Aspartyl aminopeptidase (DNPEP) in Gallus gallus [Q5ZJ47]

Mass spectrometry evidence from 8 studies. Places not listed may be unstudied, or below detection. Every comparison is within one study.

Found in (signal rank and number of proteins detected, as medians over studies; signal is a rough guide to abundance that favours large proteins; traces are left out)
  bursa of Fabricius (Gallus gallus with Reticuloendotheliosis virus) — no. 790 of 5600 (1 study)
  DT40 cells — no. 970 of 5100 (2 studies, 650 to 1300)
  midbrain — no. 1100 of 5800 (1 study)
  brain — no. 1200 of 6300 (1 study)
  chondrogenic micromass culture — no. 1300 of 5900 (1 study)
  embryonic fibroblasts — no. 1200 of 2300 (1 study)
  liver — no. 2000 of 5300 (1 study)

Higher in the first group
  chondrogenic micromass cultures from chicken embryonic limb bud chondroprogenitor cells; day 15 vs day 1 of chondrogenic culture: 1.8x (n=3)
  chondrogenic micromass cultures from chicken embryonic limb bud chondroprogenitor cells; day 6 vs day 1 of chondrogenic culture: 2x (n=3)